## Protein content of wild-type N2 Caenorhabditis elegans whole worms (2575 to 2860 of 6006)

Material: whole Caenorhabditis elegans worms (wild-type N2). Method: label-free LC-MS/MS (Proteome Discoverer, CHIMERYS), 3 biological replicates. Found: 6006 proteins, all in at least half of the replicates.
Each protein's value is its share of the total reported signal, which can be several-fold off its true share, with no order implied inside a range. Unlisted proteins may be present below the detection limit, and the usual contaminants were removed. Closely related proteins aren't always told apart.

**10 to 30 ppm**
gene	protein
3E324	WD repeat-containing protein 55
acox-3	Acyl-coenzyme A oxidase acox-3
acs-7	Acyl-CoA synthetase 7
adr-2	Double-stranded RNA-specific adenosine deaminase adr-2
anat-1	AANAT (Arylalkylamine N-AcetylTransferase) homolog
ani-1	Anillin-like protein 1
apc-2	Anaphase-promoting complex subunit 2
aqp-8	AQuaPorin or aquaglyceroporin related
arp-11	Actin-Related Proteins
asns-2	Asparagine synthetase [glutamine-hydrolyzing]
atg-7	Ubiquitin-like modifier-activating enzyme ATG7
atgp-2	Aamy domain-containing protein
ath-1	palmitoyl-protein hydrolase
bcas-2	Pre-mRNA-splicing factor SPF27
brp-1	Bypass of Response to Pheromone in yeast
C02B10.3	EGF-like domain-containing protein C02B10.3
C02C2.6	TIP41-like protein
C03H5.3	SRF-dependent transcription regulation-associated protein
C09E7.7	RING-type domain-containing protein
C10C5.3	N-acyl-aliphatic-L-amino acid amidohydrolase
C11H1.9	CRAL-TRIO domain-containing protein
C18C4.7	Golgin-84
C18E9.2	Translocation protein SEC62
C27B7.5	CCHC-type domain-containing protein
C33A12.3	UPF0462 protein C4orf33 homolog
C45B2.2	Neuropeptide-Like Protein
C45G9.5	Uncharacterized protein C45G9.5
C49H3.3	UPF0642 protein YBL028C
C50F4.16	Nudix hydrolase domain-containing protein
C51E3.9	Methyltransf_11 domain-containing protein
cah-5	Putative carbonic anhydrase 5
cash-1	Striatin domain-containing protein
ccdc-12	CCDC (Human Coiled Coil Domain Containing) homolog
cec-7	C.Elegans Chromodomain protein
CELE_D2005.4	TPR_REGION domain-containing protein
CELE_F02E9.10	WD_REPEATS_REGION domain-containing protein
CELE_F09E5.7	PI31_Prot_N domain-containing protein
CELE_F19B10.10	RING-type domain-containing protein
CELE_F21D5.3	Plastocyanin-like domain-containing protein
CELE_F21H7.5	Major sperm protein
CELE_F22B8.7	MOSC domain-containing protein
CELE_F42G10.1	Peptidase_M13 domain-containing protein
CELE_F53F1.3	Aldo_ket_red domain-containing protein
CELE_F54E2.1	IgGFc_binding domain-containing protein
CELE_F56A11.5	MOSC domain-containing protein
CELE_H40L08.1	UBX domain-containing protein
CELE_K11D12.7	BPTI/Kunitz inhibitor domain-containing protein
CELE_M04B2.4	DAO domain-containing protein
CELE_M116.5	Calponin homology domain-containing protein
CELE_R02F2.9	RF_PROK_I domain-containing protein
CELE_T03D8.6	Gamma-glutamyltranspeptidase 1
CELE_T05F1.2	FBA_2 domain-containing protein
CELE_T05H4.10	NopRA1 domain-containing protein
CELE_T19B4.5	Uncharacterized protein
CELE_T20D3.6	HIG1 domain-containing protein
CELE_T28F4.5	Mammalian cell Death Associated Protein related
CELE_W01F3.2	Uncharacterized protein
CELE_W02H5.8	Triokinase/FMN cyclase
CELE_W03F8.4	EKC/KEOPS complex subunit TPRKB
CELE_W05F2.3	Transmembrane protein
CELE_W06B4.1	Lipase_3 domain-containing protein
CELE_Y110A7A.9	WD_REPEATS_REGION domain-containing protein
CELE_Y14H12B.1	C2H2-type domain-containing protein
CELE_Y24F12A.1	Deoxyribonuclease TATDN2
CELE_Y38A10A.7	N-alpha-acetyltransferase 40
CELE_Y39A1A.3	Sjogren's syndrome/scleroderma autoantigen 1 (Autoantigen p27)
CELE_Y39G10AR.9	WD_REPEATS_REGION domain-containing protein
CELE_Y47G6A.9	DNA-directed RNA polymerase III subunit
CELE_Y49F6B.2	Fcf2 domain-containing protein
CELE_Y54G11A.7	Tetratricopeptide repeat protein 38
CELE_Y54G2A.41	BMERB domain-containing protein
CELE_Y57A10A.13	3'-5' exonuclease domain-containing protein
CELE_Y62E10A.6	NADPH:adrenodoxin oxidoreductase, mitochondrial
CELE_Y65B4A.8	CTP_transf_like domain-containing protein
CELE_Y71H2AM.3	E3 ubiquitin-protein ligase E3D
CELE_ZC477.3	Coiled-coil domain-containing protein 51
CELE_ZC8.6	Phosphatidylinositol 4-kinase type 2
CELE_ZK1010.2	DUF155 domain-containing protein
CELE_ZK105.1	DUF19 domain-containing protein
CELE_ZK228.4	N-acetyltransferase domain-containing protein
CELE_ZK546.2	Leucine Rich repeat-containing domain protein
cerk-1	Ceramide kinase 1
cgr-1	CRAL/TRIO and GOLD domain suppressor of activated Ras
chdh-1	Choline dehydrogenase
che-10	Rootletin
chil-10	GH18 domain-containing protein
ckb-2	Choline kinase B2
cku-70	ATP-dependent DNA helicase 2 subunit 1
cku-80	ATP-dependent DNA helicase II subunit 2
clec-88	C-type lectin domain-containing protein
clec-91	C-type lectin domain-containing protein 91
clpf-1	Protein clpf-1
cnp-2	Calcineurin-interacting protein 2
cogc-4	Conserved oligomeric Golgi complex subunit 4
cogc-6	Conserved oligomeric Golgi complex subunit 6
cox-15	Cytochrome OXidase assembly protein
cpf-1	Cleavage stimulation factor 50 kDa subunit
cpn-4	Calponin-homology (CH) domain-containing protein
crn-3	Exosome complex component 10 homolog
ctf-4	Mcl1_mid domain-containing protein
ctg-2	CRAL/TRIO and GOLD domain containing
cyn-13	Peptidyl-prolyl cis-trans isomerase E
cyp-35a3	CYtochrome P450 family
daf-4	Cell surface receptor daf-4
dbr-1	Lariat debranching enzyme
dcn-1	Defective in cullin neddylation protein 1
dhs-18	DeHydrogenases, Short chain
dhs-2	DeHydrogenases, Short chain
dip-2	DMAP1-binding domain-containing protein
dnj-10	DnaJ homolog dnj-10
E02H1.6	Adenylate kinase isoenzyme 6 homolog
ego-2	BRO1 domain-containing protein
eif-2bdelta	Eukaryotic Initiation Factor
eif-2Bgamma	Translation initiation factor eIF2B subunit gamma
emc-3	ER membrane protein complex subunit 3
emg-1	Ribosomal RNA small subunit methyltransferase nep-1
etc-1	E3 ubiquitin-protein ligase etc-1
exc-4	Chloride intracellular channel exc-4
exos-3	Ribosomal RNA-processing protein 40
F09G2.8	Probable phospholipase D F09G2.8
F09G8.7	Uncharacterized protein F09G8.7
F21D5.5	Uncharacterized protein F21D5.5
F22B5.10	Calcium load-activated calcium channel homolog
F42H10.3	LIM and SH3 domain protein F42H10.3
F44E2.3	Uncharacterized protein F44E2.3
F53E10.6	RRP15-like protein
F58H1.3	Enolase-phosphatase E1
far-5	Fatty Acid/Retinol binding protein
fbxl-3	Putative RNA-binding protein EEED8.10
fdps-1	Farnesyl DiPhosphate Synthetase
fzy-1	WD repeat-containing protein fzy-1
gck-1	Germinal center kinase 1
gck-3	Germinal center kinase 3
gei-4	GEX Interacting protein
gex-2	Cytoplasmic FMR1-interacting protein homolog
gln-1	Gln-synt_C domain-containing protein
gln-5	glutamine synthetase
gln-6	glutamine synthetase
glod-4	Glyoxalase 1
gpx-1	Glutathione peroxidase 1
grd-13	GRounDhog (Hedgehog-like family)
grsp-4	Glycine Rich Secreted Protein
gsa-1	G protein, Subunit Alpha
gsp-1	Serine/threonine-protein phosphatase PP1-alpha
gsp-3	Serine/threonine-protein phosphatase PP1-gamma
ham-3	SWI/SNF chromatin-remodeling accessory subunit 1
hap-1	Inosine triphosphate pyrophosphatase
henn-1	Small RNA 2'-O-methyltransferase
herc-1	HECT domain-containing protein
hmgs-1	Hydroxymethylglutaryl-CoA synthase
homt-1	Alpha N-terminal protein methyltransferase 1
hpl-2	Chromobox protein homolog hpl-2
hrg-7	Aspartic protease 10
hsp-16.1	Heat shock protein Hsp-16.1/Hsp-16.11
ifa-3	Intermediate filament protein ifa-3
inx-8	Innexin-8
ipla-7	PNPLA domain-containing protein
ipp-5	Probable type I inositol 1,4,5-trisphosphate 5-phosphatase
ire-1	Serine/threonine-protein kinase/endoribonuclease ire-1
isy-1	Protein isy-1
itsn-1	ITSN (Intersectin) family
klp-18	Kinesin motor domain-containing protein
lam-3	Laminin subunit alpha lam-3
let-413	PDZ domain-containing protein
lim-8	LIM domain family
lin-13	Zinc finger protein lin-13
lin-66	GATA-type domain-containing protein
lys-7	Lysozyme-like protein 7
madd-3	Protein kinase domain-containing protein
maph-1.2	Microtubule-Associated Protein Homolog
mat-3	Cell division cycle protein 23 homolog
mboa-3	Lysophospholipid acyltransferase
mca-1	Plasma membrane calcium-transporting ATPase mca-1
mdf-1	MAD (Yeast Mitosis arrest DeFicient) related
mei-1	Meiotic spindle formation protein mei-1
mlt-8	Uncharacterized protein
moc-1	MoCF_biosynth domain-containing protein
mog-4	Probable pre-mRNA-splicing factor ATP-dependent RNA helicase mog-4
mrpl-10	Mitochondrial Ribosomal Protein, Large
mrpl-11	Large ribosomal subunit protein uL11m
mrpl-15	39S ribosomal protein L15, mitochondrial
mrpl-19	Large ribosomal subunit protein bL19m
mrpl-21	Mitochondrial Ribosomal Protein, Large
mrpl-23	Large ribosomal subunit protein uL23m
mrpl-53	Mitochondrial Ribosomal Protein, Large
mrpl-54	Mitochondrial Ribosomal Protein, Large
mrps-16	Small ribosomal subunit protein bS16m
mrps-18.c	Mitochondrial Ribosomal Protein, Small
msi-1	RNA-binding protein Musashi homolog 1
mspn-1	Mitochondrial sorting homolog
mtk-1	Protein kinase domain-containing protein
myo-6	Myosin motor domain-containing protein
ncl-1	B-box type zinc finger protein ncl-1
ndx-4	Bis(5'-nucleosyl)-tetraphosphatase [asymmetrical]
nlp-28	Neuropeptide-like protein 28
nlp-36	Neuropeptide-like peptide 36
noa-1	G domain-containing protein
npp-18	Nucleoporin SEH1
nrde-3	Nuclear RNAi defective-3 protein
nrf-6	Nose resistant to fluoxetine protein 6
ntl-2	NOT2_3_5 domain-containing protein
obr-4	Oxysterol-binding protein
oma-1	CCCH-type zinc finger protein oma-1
oxa-1	OXA mitochondrial inner membrane insertase homolog
pad-2	GDP-fucose protein O-fucosyltransferase 2
paxt-1	Partner of xrn-2 protein 1
pcp-1	Putative serine protease pcp-1
pcp-5	Prolyl carboxy peptidase like protein 5
pdcd-2	MYND-type domain-containing protein
pfkb-1.2	6-phosphofructo-2-kinase/fructose-2,6-bisphosphatase
pgp-1	Multidrug resistance protein pgp-1
phip-1	Protein HIstidine Phosphatase
pkc-1	Protein kinase C
pmp-4	Peroxisomal Membrane Protein related
praf-3	PRA1 family protein
prp-4	SFM domain-containing protein
ptp-2	Tyrosine-protein phosphatase non-receptor type ptp-2
ptr-21	SSD domain-containing protein
R144.12	Uncharacterized protein R144.12
rad-8	Reticulon-4-interacting protein 1, mitochondrial
ras-2	GTP binding protein
repo-1	Matrin-type domain-containing protein
ric-8	Chaperone ric-8
rnp-7	U1 small nuclear ribonucleoprotein 70 kDa
rpc-1	DNA-directed RNA polymerase subunit
rsd-6	Tudor domain-containing protein
rsl-24D1	Probable ribosome biogenesis protein RLP24
rsp-5	Probable splicing factor, arginine/serine-rich 5
sago-1	Piwi-like protein
sahd-1	Deoxynucleoside triphosphate triphosphohydrolase sahd-1
sams-4	Probable S-adenosylmethionine synthase 4
sao-1	Suppressor of aph-1
sars-2	serine--tRNA ligase
scav-3	SCAVenger receptor (CD36 family) related
scc-2	Nipped-B-like protein scc-2
scyl-1	SCY1 Like pseudokinase
sec-16A.1	Protein transport protein sec-16A.1
sec-8	Exocyst complex component 4
sel-11	E3 ubiquitin-protein ligase hrd-1
sfa-1	Branchpoint-bridging protein
sgk-1	Serine/threonine-protein kinase sgk-1
sin-3	Paired amphipathic helix protein sin-3
slc-36.2	Aa_trans domain-containing protein
smgl-1	Neuroblastoma-amplified sequence
smz-2	Sperm Meiosis PDZ domain containing proteins
sna-2	Small Nuclear RNA (snRNA) Associated protein
sna-3	NADAR domain-containing protein
spot-1	Putative methyltransferase spot-1
spp-10	SaPosin-like Protein family
spt-4	Transcription elongation factor SPT4
src-1	Tyrosine protein-kinase src-1
sup-36	SUPpressor
sut-2	Zinc finger CCCH domain-containing protein 14
swsn-3	HMG box domain-containing protein
sym-1	SYM-1 protein
syp-2	Biogenesis of lysosome-related organelles complex 1 subunit 1
syp-4	Synaptonemal complex protein 4
T23G5.2	CRAL-TRIO domain-containing protein T23G5.2
tag-10	Protein TolB
tag-131	Neuferricin homolog
tag-296	GLTP domain-containing protein
tbca-1	Tubulin-specific chaperone A
tep-1	TEP (ThiolEster containing Protein)
thoc-1	THO Complex (Transcription factor/nuclear export) subunit
tnc-2	Troponin C, isoform 2
tps-2	Alpha,alpha-trehalose-phosphate synthase [UDP-forming] 2
tpst-1	Protein-tyrosine sulfotransferase A
trxr-1	Thioredoxin reductase 1
ttr-25	TransThyretin-Related family domain
ttr-31	TransThyretin-Related family domain
ttr-45	TransThyretin-Related family domain
ubc-15	UBC core domain-containing protein
ugt-1	glucuronosyltransferase
ulp-2	Ubiquitin-like protease 2
unc-23	BAG domain-containing protein
unc-26	Synaptojanin
unc-57	Endophilin-A homolog
vacl-14	Protein VAC14 homolog
vps-20	Related to yeast Vacuolar Protein Sorting factor
vps-28	Vacuolar protein sorting-associated protein 28 homolog
vrk-1	Serine/threonine-protein kinase VRK1
xpb-1	General transcription and DNA repair factor IIH helicase subunit XPB
zig-1	Zwei Ig domain protein zig-1
ZK1128.1	Protein arginine methyltransferase NDUFAF7 homolog, mitochondrial
ZK1236.5	Uncharacterized protein ZK1236.5
ZK1320.3	Uncharacterized protein ZK1320.3